**LPE 0:0_16:0**

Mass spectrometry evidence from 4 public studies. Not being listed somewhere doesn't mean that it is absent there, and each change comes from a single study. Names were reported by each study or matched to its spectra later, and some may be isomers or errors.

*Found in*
* blood plasma (Homo sapiens) | 3 studies
* blood serum (Homo sapiens) | 1 study
* blood plasma (Mus musculus) | 1 study

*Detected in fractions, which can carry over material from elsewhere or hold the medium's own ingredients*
* platelets, platelet releasate (Homo sapiens) | 1 study